== fabD (Malonyl CoA-acyl carrier protein transacylase), Bordetella pertussis [Q7VW30] ==

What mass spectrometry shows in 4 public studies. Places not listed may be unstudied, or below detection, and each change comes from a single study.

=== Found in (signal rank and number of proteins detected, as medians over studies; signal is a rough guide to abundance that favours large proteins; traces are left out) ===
- cultured cells  rank 410 of 1500 (3 studies, 360 to 1400)

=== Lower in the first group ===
- hfq deletion vs wild type, both in iron-depleted medium, in Bordetella pertussis Tohama I cultured in Steiner-Scholte medium: quantified only in WT iron-depleted (n=4)
- iron-depleted vs iron-replete medium, hfq mutant, in Bordetella pertussis Tohama I cultured in Steiner-Scholte medium: quantified only in hfq mutant iron-replete (n=4)